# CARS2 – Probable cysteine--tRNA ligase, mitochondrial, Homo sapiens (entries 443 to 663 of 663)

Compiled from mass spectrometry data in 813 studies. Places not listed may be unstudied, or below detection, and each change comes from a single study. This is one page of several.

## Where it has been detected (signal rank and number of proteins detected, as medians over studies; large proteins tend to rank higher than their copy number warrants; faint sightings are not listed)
luminal progenitor cells  #3400 of 5800 (1 study)
Capan-2 cells  #3100 of 4900 (1 study)
HPAC cells  #3500 of 6100 (1 study)
mesangial cells  #3700 of 6800 (1 study)
melanoma  #3800 of 7400 (2 studies, 2800 to 4800)
induced pluripotent stem cells  #4000 of 7800 (11 studies, middle half 3600 to 4700)
synovial membrane  #3700 of 7000 (1 study)
Jurkat cells  #3700 of 6800 (11 studies, middle half 3200 to 3900)
iPSC-derived cortical neurons  #3300 of 5500 (2 studies, 2700 to 3900)
NCI-H2030 cells  #3600 of 6200 (1 study)
HFFF-TERT fibroblasts (Homo sapiens with human cytomegalovirus)  #3800 of 7300 (1 study)
Huh7 cells (Homo sapiens with SARS coronavirus)  #3600 of 6500 (1 study)
JeKo-1 cells  #3400 of 5500 (1 study)
ovarian carcinoma  #3000 of 4400 (1 study)
MDA-MB-231-LM2 cells  #3400 of 5600 (1 study)
THP-1 macrophages (Homo sapiens with Vaccinia virus)  #3900 of 7200 (1 study)
NCI-H1568 cells  #3800 of 7200 (1 study)
MelJuSo cells  #3700 of 6700 (1 study)
pelvis bone marrow  #3400 of 5500 (1 study)
HFFF-TERT fibroblasts (Homo sapiens with Vaccinia virus)  #3800 of 6900 (2 studies, 3500 to 4100)
U2OS cells  #4000 of 7700 (6 studies, 2200 to 4400)
Huh7 cells  #3900 of 7400 (9 studies, middle half 2900 to 4300)
HFFF-TERT fibroblasts  #3800 of 6900 (2 studies, 3400 to 4200)
HPNE cells  #3200 of 4900 (1 study)
coronary artery endothelial cells  #3200 of 4800 (1 study)
bronchial epithelial cells (Homo sapiens with Severe acute respiratory syndrome-related coronavirus)  #3400 of 5400 (1 study)
skull bone marrow  #3000 of 4300 (1 study)
SNU-C5 cells (Homo sapiens with Escherichia coli)  #4400 of 9100 (1 study)
temporal cortex  #3400 of 5300 (1 study)
T24 cells  #4100 of 7700 (2 studies, 2600 to 5500)
MFM223 and MDA-MB-231 cells  #3900 of 6900 (1 study)
Burkitt lymphoma tumor  #3200 of 4900 (1 study)
BJ-5ta cells  #3700 of 6400 (1 study)
MCF7 cells  #4100 of 7800 (10 studies, middle half 3600 to 4400)
SNU-C5 cells  #4200 of 8000 (1 study)
bronchial epithelial cells  #3500 of 5500 (1 study)
vertebra bone marrow  #3500 of 5400 (1 study)
iPSC-derived dopaminergic neurons  #4400 of 8800 (1 study)
Flp-In 293 cells  #4100 of 7700 (1 study)
MEL202 R625G-DEG cells  #4200 of 7900 (1 study)
fibroblasts (Homo sapiens with Murine respirovirus)  #4100 of 7300 (1 study)
MAST109 cells  #4400 of 8700 (1 study)
OE33 cells  #3500 of 5500 (1 study)
SK-N-BE(2) cells  #3900 of 6600 (2 studies, 3800 to 4000)
brain  #3400 of 5100 (3 studies, 1600 to 4000)
HCCLM3 cells  #3700 of 5800 (1 study)
cardiac organoids  #3500 of 5200 (2 studies, 2600 to 4500)
fibroblasts (Homo sapiens with human cytomegalovirus)  #4000 of 6600 (1 study)
GAMG cells  #4200 of 7400 (1 study)
aortic smooth muscle cells  #3600 of 5300 (1 study)
SK-MEL-2 cells  #4000 of 6600 (1 study)
COR-L24 cells  #4600 of 8500 (1 study)
PANC-1 cells  #4500 of 7800 (3 studies, 4200 to 5000)
LS174T cells  #3900 of 6000 (1 study)
VL-17A cells  #4000 of 6100 (1 study)
ARPE-19 cells  #4700 of 8300 (1 study)
stem cell-derived cerebral organoids  #3800 of 5600 (1 study)
pluripotent stem cells  #3800 of 5600 (1 study)
LNCaP AI cells  #4200 of 6700 (1 study)
iPSC-derived astrocytes (Homo sapiens with JC polyomavirus)  #4500 of 7600 (1 study)
KBM-7 cells  #4500 of 7500 (1 study)
T-ALL cells  #4400 of 7500 (1 study)
K562 cells  #4400 of 7300 (8 studies, middle half 3900 to 4600)
iPSC-derived neuronal cells  #4600 of 7600 (1 study)
DAOY cells  #4400 of 7000 (1 study)
SKOV3-IP1 cells  #4200 of 6300 (1 study)
white matter  #4400 of 6900 (1 study)
LM2 cells  #4700 of 7400 (1 study)
trophectoderm-like cells  #5200 of 8600 (1 study)
BLM cells  #5000 of 7700 (1 study)
Calu-3 cells  #5100 of 7400 (1 study)

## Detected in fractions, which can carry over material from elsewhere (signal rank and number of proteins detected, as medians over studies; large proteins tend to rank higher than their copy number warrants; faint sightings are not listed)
substantia nigra, synaptosomes  #180 of 1100 (1 study)
HEK293 cells, mitochondria  #520 of 5200 (4 studies, 390 to 830)
glioblastoma cells, mitochondria-associated membranes  #630 of 7500 (1 study)
HAP1 cells, mitochondria  #570 of 2700 (1 study)
HEK293T cells, mitochondria  #750 of 2700 (1 study)
IMR-90 cells, insoluble fraction  #1400 of 7300 (1 study)
HEK293 cells, soluble fraction  #1200 of 4300 (1 study)
foreskin fibroblasts, cytoplasm  #1600 of 5900 (1 study)
engineered vascular tissue, soluble extract  #1900 of 8100 (1 study)
engineered vascular tissue, ECM-enriched extract (guanidine)  #2100 of 7800 (1 study)

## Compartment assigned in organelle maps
mitochondrion  U2OS cells, NCI-H1975 cells, Flp-In 293 cells, MRC-5 cells, fibroblasts, HFFF2 cells, liver, HEK293 cells, SGBS adipocytes, THP-1 cells, iNeurons, iPSC-CMs, CFBE41o- cells, A549 cells

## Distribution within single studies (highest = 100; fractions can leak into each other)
MDA-MB-157 cells 100, SUM149PT cells 69, BT-20 cells 58, HCC1143 cells 56, down to MCF7 cells 30
MDA-MB-468 cells 100, SUM185PE cells 82, MDA-MB-231 cells 76, HCC1599 cells 73, down to HCC2157 cells 44
foreskin fibroblasts 100, embryoid bodies 44, induced pluripotent stem cells 42
HT-29 cells 100, induced pluripotent stem cells 64, RKO cells 55
foreskin fibroblasts 100, embryoid bodies 47, embryonic stem cells 43
PLB-985 cells 100, HL-60 cells 87, U-937 cells 80, ML-2 cells 72, down to UT-7 cells 13
A375 cells 100, SK-MEL-3 cells 67, G-361 cells 60, SH-4 cells 52, down to SK-MEL-1 cells 39
SU.86.86 cells 100, KYSE-270 cells 51, TT cells 35, COR-L24 cells 23
foreskin fibroblasts 100, embryonic stem cells 27
iPSC-derived endothelial cells 100, induced pluripotent stem cells 44, HUVEC 27
HepG2 cells 100, SNU-387 cells 90, PLC/PRF/5 cells 85, SNU-182 cells 81, down to HLE cells 1
LPS141 cells 100, NCI-H1975 cells 98, A431 cells 65, SK-MEL-147 cells 63, down to BLM cells 14
Panc 10.05 cells 100, MIA PaCa-2 cells 91, SW1990 cells 45, AsPC-1 cells 43, down to PANC-1 cells 13
LNCaP cells 100, HEK293 cells 34, HepG2 cells 27, RKO cells 27, down to U2OS cells 4
HepG2 cells 100, SNU-387 cells 89, PLC/PRF/5 cells 85, SNU-182 cells 81, down to HLE cells 1
GIN8 cells 100, GIN31 cells 89, astrocytes 48, GIN28 cells 43
GIN8 cells membranes 100, GIN31 cells membranes 80, astrocytes membranes 58, GIN28 cells membranes 42
OVSAHO cells 100, IGROV1 cells 46, KURAMOCHI cells 42, SK-OV-3 cells 38, down to ES-2 cells 21
fractions of neural stem cells: cytosol 100, whole 90, nucleus 44
NOMO-1 cells 100, MOLM-16 cells 69, K562 cells 19
MCF10A cells 100, BT-549 cells 21, MDA-MB-231 cells 20
fractions of MDA-MB-231 cells: motile vesicles 100, blebbisomes 64, large extracellular vesicles 16, small extracellular vesicles 14

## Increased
human 1BR3-hTERT immortalized fibroblasts; 6 Gy irradiation (48 h) vs untreated, in PBRM1 knockout cells: 1.3x (n=2)
human 22Rv1 prostate cancer cells vs human RWPE-1 benign prostate epithelial cells; 22Rv1 prostate cancer cells vs benign RWPE-1 cells, both in MEM: 1.7x (n=3)
human bone marrow-derived mesenchymal stromal cells expanded in culture; adipogenic differentiation (14 days) vs undifferentiated: 1.8x (n=5)
formalin-fixed paraffin-embedded tissue from colorectal cancer patients; primary colorectal cancer tumour vs normal colon tissue: 3.5x (n=16)
10-week cortical organoids differentiated from human induced pluripotent stem cells vs human induced pluripotent stem cells (UCLiOO017-A-1 line); cortical organoids (IDMA medium) vs undifferentiated iPSCs: 2.4x (n=3)
10-week cortical organoids differentiated from human induced pluripotent stem cells vs human induced pluripotent stem cells (UCLiOO017-A-1 line); cortical organoids (BrainPhys medium) vs undifferentiated iPSCs: 4.2x (n=3)
adipocytes differentiated in culture from stromal vascular fraction cells of human subcutaneous adipose tissue; rosiglitazone vs solvent control: 2.4x (n=7)
human HCC827 lung adenocarcinoma cells; gefitinib-resistant HCC827/GR vs parental HCC827: 3.1x (n=3)
human HEK293T cells; chronic heat stress 39 °C for 4 days vs 37 °C, wild type: 1.6x (n=3)
human HEK293T cells; chronic heat stress 39 °C for 4 days vs 37 °C, Hsp90α knockout: 1.6x (n=3)
human HEK293T cells; chronic heat stress 39 °C for 4 days vs 37 °C, Hsp90β knockout: 1.6x (n=3)
human HEK293T cells; DMAC1 knockout vs wild type: 1.7x (n=3)
3D spheroids of primary human hepatocytes; serum-free substitute vs fetal bovine serum at seeding, 1 week culture: 1.9x (n=4)
3D spheroids of primary human hepatocytes; serum-free substitute vs fetal bovine serum at seeding, 2 weeks culture: 1.6x (n=4)
3D spheroids of primary human hepatocytes; serum-free substitute vs fetal bovine serum at seeding, 3 weeks culture: 1.7x (n=4)
human HFF-1 foreskin fibroblasts; HCMV infection (72 h) vs mock, in wild-type cells: 1.6x (n=4)
human HMC3 microglial cells; narciclasine (24 h) vs DMSO: 1.8x (n=3)
human HMC3 microglial cells; Torin2 (24 h) vs DMSO: 1.9x (n=3)
human Huh7 hepatoma cells; MERS-CoV infection (24 h) vs mock: 1.4x (n=3)
human IMR90 lung fibroblasts; replicative senescence vs proliferative cells: 1.5x (n=4)
induced hepatocytes differentiated from human iPSCs in culture vs human induced pluripotent stem cells; induced hepatocytes vs iPSCs, both control: 2.7x (n=5)
human iPSC-derived cells carrying doxycycline-inducible NGN2, cultured feeder-free; day 7 of neuronal induction vs undifferentiated iPSCs: 2.7x (n=3)
human iPSC-derived cells carrying doxycycline-inducible NGN2, cultured feeder-free; day 14 of neuronal induction vs undifferentiated iPSCs: 3x (n=3)
human iPSC-derived cardiomyocytes; day 60 vs day 5 of maturation, cTnC D65A mutant: 2.4x (n=3)
human iPSC-derived endothelial cells vs human induced pluripotent stem cells; iPSC-derived endothelial cells (day 21) vs undifferentiated iPSCs: 2.3x (n=3)
human induced pluripotent stem cells differentiated into keratinocytes in culture; day 17 of differentiation vs day 0: 2.1x (n=5)
human KOLF2.1J iPSCs differentiated into neurons in culture; day 10 of neuronal differentiation vs undifferentiated iPSCs: 1.6x (n=5)
human KOLF2.1J iPSCs differentiated into neurons in culture; day 14 of neuronal differentiation vs undifferentiated iPSCs: 1.6x (n=5)
human KOLF2.1J iPSCs differentiated into neurons in culture; day 21 of neuronal differentiation vs undifferentiated iPSCs: 1.5x (n=5)
human KOLF2.1J iPSCs differentiated into neurons in culture; day 28 of neuronal differentiation vs undifferentiated iPSCs: 1.5x (n=5)
human NGN3-inducible iPSC-derived neurons (NGN3m line) differentiated in culture; day 5 vs day 0 of doxycycline-induced NGN3 differentiation: 2.1x (n=3)
human NGN3-inducible iPSC-derived neurons (NGN3m line) differentiated in culture; day 5 vs day 3 of doxycycline-induced NGN3 differentiation: 2.2x (n=3)
human Ff-I01 iPSCs differentiated into hepatocyte-like cells in 2D culture; day 11 of differentiation vs day 0 iPSCs: 1.3x (n=3)
human Ff-I01 iPSCs differentiated into hepatocyte-like cells in 2D culture; day 13 of differentiation vs day 0 iPSCs: 2.5x (n=3)
human Ff-I01 iPSCs differentiated into hepatocyte-like cells in 2D culture; day 17 of differentiation vs day 0 iPSCs: 4.7x (n=2)
human Ff-I01 iPSCs differentiated into hepatocyte-like cells in 2D culture; day 21 of differentiation vs day 0 iPSCs: 3.1x (n=3)
liver tissue of patients with metastatic colorectal cancer vs colon tissue of patients with metastatic colorectal cancer; liver metastasis vs normal adjacent colon mucosa: 2x (n=4)
formalin-fixed paraffin-embedded liver tissue from patients with hepatocellular carcinoma; lymphocyte-rich hepatocellular carcinoma vs adjacent normal tissue: 1.5x (n=13)
human LNCaP prostate cancer cells vs human RWPE-1 benign prostate epithelial cells; LNCaP prostate cancer cells vs benign RWPE-1 cells, both in MEM: 3.9x (n=3)
human LNCaP cells; compound T (48 h) vs DMSO: 1.6x (n=3)
monocyte-derived myeloid cells from healthy human blood donors vs monocytes from healthy human blood donors; M1 macrophages vs monocytes: 1.9x (n=3)
monocyte-derived myeloid cells from healthy human blood donors vs monocytes from healthy human blood donors; M2 macrophages vs monocytes: 1.8x (n=3)
human MDA-MB-231 breast cancer cells; PLXNB2 siRNA knockdown vs control siRNA, both as clusters: 1.6x (n=3)
human MDA-MB-231 breast cancer cells; palbociclib (7 days) vs DMSO, in serum-containing medium: 2.2x (n=2)
human MDA-MB-231 breast cancer cells; palbociclib (7 days) vs DMSO, serum-free medium for the last 24 h: 2.6x (n=3)
human MM.1S multiple myeloma cells; E14 (1 µM, 18 h) vs DMSO: 1.9x (n=4)
human OE33 oesophageal adenocarcinoma cells; radioresistant OE33R vs parental radiosensitive OE33P: 2x (n=4)
human PANC-1 pancreatic cancer cells; RMC-7977 (168 h) vs DMSO: 1.6x (n=3)
human PaTu-8902 pancreatic cancer cells; 500 nM brequinar (7 days) vs DMSO: 1.5x (n=3)
human PaTu-8988T pancreatic cancer cells; 5 uM brequinar (24 h) vs DMSO: 1.4x (n=3)
human RPE1 cells arrested in G1 with palbociclib; enlarged cells vs contact-inhibited cells, both in palbociclib for 6 days: 1.4x (n=3)
human RPTEC/TERT1 renal proximal tubular epithelial cells; FLCN knockout vs FLCN wild-type: quantified only in FLCN knockout (n=3)
human SH-SY5Y neuroblastoma cells; FT671 vs DMSO, undifferentiated: quantified only in Undiff FT671 (n=3)
human SUM159 breast cancer cells; MZ1-resistant vs parental: 1.8x (n=4)
human SW620 colorectal adenocarcinoma cells vs human SW480 colorectal adenocarcinoma cells; SW620 vs SW480 cells: 1.6x (n=3)
human T-5H-FC#1 myxoid liposarcoma model cells transduced with lentiviral shRNA, grown as adherent monolayer cultures; GPX1 shRNA knockdown vs non-targeting control shRNA: 1.8x (n=3)
human THP-1 cells; Semliki Forest virus infection vs mock: 1.9x (n=4)
PMA-differentiated human THP-1 macrophages; MVA infection (12 h) vs mock-infected (12 h): 1.4x (n=2)
PMA-differentiated human THP-1 macrophages; MVA infection with cytosine arabinoside (12 h) vs mock-infected (12 h): 1.3x (n=2)
human UM-Chor1 chordoma cells expressing Cas9; TBXT-inhibiting DARPin D4 vs control DARPin E3_5, both with non-targeting sgRNA: 1.9x (n=3)
human UM-Chor1 chordoma cells expressing Cas9; TBXT-inhibiting DARPin D4 vs control DARPin E3_5, both with IGFBP3 knockout: 1.7x (n=3)

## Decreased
human A1847 ovarian cancer cells; dBET6-resistant vs parental: 4.8x (n=4)
human A1847 ovarian cancer cells; thalidomide-degrader-resistant vs parental: 3x (n=4)
primary B cells isolated from human peripheral blood and cultured; EBV infection (2 days) vs uninfected: 1.4x (n=3)
human BT-549 breast cancer cells vs human MCF-10A breast epithelial cells; BT-549 triple-negative breast cancer cells vs non-tumorigenic MCF-10A cells: 4.4x (n=9)
human cerebral organoids derived from stem cells; day 120 vs day 0 of differentiation: 1.3x (n=4)
primary human coronary artery endothelial cells cultured for 7 days; 1% O2 vs 20% O2 for 7 days: 1.7x (n=5)
human CRL-1620 brain cancer cells; Plasmax vs DMEM culture medium: 2.9x (n=3)
human HCT116 colorectal cancer cells; BRG1 knockout after 8 months vs early time point: 1.7x (n=2)
human HEK293 cells; COX6B1 knockout vs wild type: 1.7x (n=3)
human HEK293 cells; ATP5F1B knockout vs wild type: 1.6x (n=3)
human HEK293 cells; SDHA knockout vs control: 1.9x (n=3)
hepatic progenitor cells (day 9 of differentiation) derived from human embryonic stem cells; HNF4A DNA-binding domain deletion vs wild type, at day 9: quantified only in Day 9 WT (n=4)
human induced pluripotent stem cells 201B7 vs human dermal fibroblasts HDF1388 in culture; iPSC 201B7 vs parental dermal fibroblasts: 1.6x (n=3)
human NGN3-inducible iPSC-derived neurons (NGN3m line) differentiated in culture; day 1 vs day 0 of doxycycline-induced NGN3 differentiation: quantified only in Day 0 (n=3)
human jejunal enteroids derived from adult stem cells; basal-out suspension culture vs Matrigel culture, both in differentiation medium for 6 days: 1.5x (n=4)
human KM-12 colorectal cancer cells; 100 nM CG-428 (2 h) vs DMSO: 1.5x (n=3)
left ventricular myocardial tissue of human adults; aortic valve stenosis vs mitral valve regurgitation: 2.4x (n=17)
human MDA-MB-231 triple-negative breast cancer cells; TR-57 (150 nM, 48 h) vs DMSO vehicle: 2.1x (n=11)
human MDA-MB-231 breast cancer cells vs human MCF-10A breast epithelial cells; MDA-MB-231 triple-negative breast cancer cells vs non-tumorigenic MCF-10A cells: 4.7x (n=9)
human MDA-MB-231 triple-negative breast cancer cells; radioresistant vs parental (radiosensitive): 1.8x (n=3)
primary human myotubes differentiated in culture from skeletal muscle myoblasts in serum-free medium; day 10 vs day 1 of differentiation, with IGF1: 1.7x (n=4)
human PC3 prostate cancer cells vs human RWPE-1 benign prostate epithelial cells; PC3 prostate cancer cells vs benign RWPE-1 cells, both in MEM: 1.6x (n=3)
human RD embryonal rhabdomyosarcoma cells; STAU1 knockdown vs control: 1.5x (n=3)
human RPE1 cells arrested in G1 with palbociclib; palbociclib alone (enlarged) vs palbociclib plus Torin1 for 6 days: 1.6x (n=3)
human U251 glioblastoma cells; 10 µM ALGERNON (72 h) vs untreated: 1.5x (n=3)

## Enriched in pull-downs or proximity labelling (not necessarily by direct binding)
immunoprecipitates from human 59M ovarian cancer cells; anti-PP4C vs IgG, control shRNA: quantified only in ctrl PP4C IP (n=3)
BioID streptavidin pull-downs of BirA*-ARGLU1 from human Flp-In T-REx 293 cells vs streptavidin pull-downs of BirA* control from human Flp-In T-REx 293 cells; BirA*-ARGLU1 pull-down vs BirA* alone, both vehicle-treated: quantified only in ARGLU1 vehicle (n=2)
streptavidin pull-downs of biotinylated proteins from mitochondria of human HEK293 Flp-In T-REx cells expressing BirA* fusions; GTPBP8-BirA* vs mitochondrial targeting sequence-BirA* control: 2.5x (n=3)
streptavidin pull-downs of biotin-labelled proteins from human HEK293 cells expressing mitochondrial matrix-targeted APEX2; MTS-APEX2 labelling pull-down vs negative control: 81x (n=3)
antibody-guided proximity-labeling pull-downs from human HEK293T cells; anti-SSBP1 antibody vs control IgG: quantified only in SSBP1 antibody (n=3)
antibody-guided proximity-labeling pull-downs from human HEK293T cells; anti-TOMM20 antibody vs control IgG: 5.2x (n=3)
streptavidin pull-downs of biotinylated proteins from human HEK293 T-REx cells expressing miniTurboID-V5; PRICKLE3 miniTurboID vs miniTurboID alone: 4x (n=5)
anti-FLAG pull-downs from human U2OS cells overexpressing N-terminally FLAG-tagged constructs; FLAG-MRG15 wild type pull-down vs empty vector, no UV: quantified only in WT no UV (n=2)
anti-FLAG pull-downs from human U2OS cells overexpressing N-terminally FLAG-tagged constructs; FLAG-MRG15 wild type pull-down vs empty vector, 1 h after UV: quantified only in WT UV (n=2)

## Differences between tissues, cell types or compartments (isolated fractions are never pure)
Homo sapiens; blood outgrowth endothelial cells vs umbilical vein endothelial cells, both untreated: 2.1x higher (n=3)
Homo sapiens CD4+ T cells; membrane/organelle fraction vs cytosol, resting cells: 3.3x higher (n=3)
Homo sapiens; cultured fibroblasts vs cultured keratinocytes: 1.9x lower (n=5)
Homo sapiens; embryonic stem cells vs foreskin fibroblasts: 3.7x lower (n=3)
Homo sapiens; fibroblasts vs iPSCs: 2.4x higher (n=3)
Homo sapiens; foreskin fibroblasts vs H9 embryonic stem cells: 1.6x higher (n=3)
Homo sapiens; foreskin fibroblasts vs HS980 embryonic stem cells: 2.3x higher (n=3)
Homo sapiens foreskin fibroblasts; nuclear vs cytoplasmic fraction, mock-infected: 2.5x lower (n=3)
Homo sapiens; HCT116 vs HCT15 cells, both with BSA vehicle: 1.5x lower (n=6)
Homo sapiens HEK293F cells; nuclear fraction vs cytoplasmic fraction: quantified only in cytoplasm input (n=4)
Homo sapiens; HepG2 cells vs PH5CH hepatocytes: 3.4x higher (n=3)
Homo sapiens; HLE cells vs PH5CH hepatocytes: 14x lower (n=3)
Homo sapiens; HT-29 cells vs iPSCs: 1.6x higher (n=3)
Homo sapiens; KURAMOCHI vs OVSAHO cells: 2.3x lower (n=6)
Homo sapiens; KURAMOCHI vs NIHOVCAR3 cells: 1.7x higher (n=6)
Homo sapiens; liver sinusoidal endothelial cells vs hepatocytes: 4.5x lower (n=3)
extracellular vesicles from human MDA-MB-231 breast cancer cells; MoVes vs small EVs: 7.2x higher (n=3)
human neural stem cells; nucleus vs whole cell input: 2.1x lower (n=4)
human neural stem cells; nucleus vs cytosol: 2.2x lower (n=4)
Homo sapiens; hSYN1::dTomato+ neurons vs SOX2::EGFP+ progenitors at day 60: 1.4x higher (n=3)
Homo sapiens; visceral vs subcutaneous adipose tissue: 3x lower (n=32)

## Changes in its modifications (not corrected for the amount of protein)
K223 acetylation (Q9HA77): human JJN3 multiple myeloma cells; KANSL2 knockout vs wild type: 2.6x lower (n=4)